Drosophila melanogaster PCID2 (PCI domain-containing protein 2 homolog) [Q9VTL1]

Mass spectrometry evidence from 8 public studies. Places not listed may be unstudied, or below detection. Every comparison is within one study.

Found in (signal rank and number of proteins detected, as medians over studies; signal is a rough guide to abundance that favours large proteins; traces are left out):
- preblastoderm embryo extract: no. 980 of 2500 (1 study)
- prepupa: no. 3400 of 6900 (1 study)
- S2R+ cells: no. 2700 of 4200 (1 study)
- larva: no. 3200 of 5000 (1 study)

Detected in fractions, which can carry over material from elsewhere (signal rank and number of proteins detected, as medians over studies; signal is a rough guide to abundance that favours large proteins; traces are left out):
- embryo, nucleus: no. 480 of 3600 (1 study)
- embryo, nuclear matrix: no. 330 of 1300 (1 study)

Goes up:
- fat body of third instar Drosophila melanogaster larvae | POLγ exonuclease-deficient mtDNA mutator vs tamas wild-type control | 2.5-fold (n=4)

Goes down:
- dissected guts of adult female Drosophila melanogaster | P. entomophila infection (16 h) vs uninfected | 1.9-fold (n=5)
- Drosophila S2R+ cells | Fl(2)d knockdown vs lacZ control knockdown | 2-fold (n=4)

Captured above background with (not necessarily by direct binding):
- anti-protein A pull-downs from cryo-milled Drosophila melanogaster embryos | NTAP-Ph pull-down vs mock pull-down | 3.7-fold (n=3)